murF (UDP-N-acetylmuramoyl-tripeptide--D-alanyl-D-alanine ligase) in Staphylococcus aureus

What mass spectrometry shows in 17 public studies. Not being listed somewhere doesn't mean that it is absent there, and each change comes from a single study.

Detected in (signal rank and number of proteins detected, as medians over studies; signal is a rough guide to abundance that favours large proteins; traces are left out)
* cultured cells — no. 470 of 1400 (17 studies, middle half 360 to 530)

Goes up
* sorafenib-resistant isolate (1st) vs wild type — Staphylococcus aureus NCTC 8325 cells grown in B medium — 1.7× (n=4)
* Stk1 (pknB) disruption vs control sdrE disruption — Staphylococcus aureus USA300 JE2 transposon mutants grown overnight in Todd Hewitt broth — 1.8× (n=4)
* 6 µM L15 (5 h) vs DMSO — Staphylococcus aureus USA300 Lac (JE2) cells — 1.5× (n=4)
* growth on bovine serum vs growth on BHI — Staphylococcus aureus JE2 (MRSA) cultures grown on agar — 1.5× (n=5)

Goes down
* 16 h vs 3 h of growth — cells of Staphylococcus aureus USA300 LAC grown in TSB — 2× (n=4)
* 6 h vs 3 h of growth — secreted proteins from Staphylococcus aureus USA300 LAC cultures grown in TSB — 3.8× (n=4)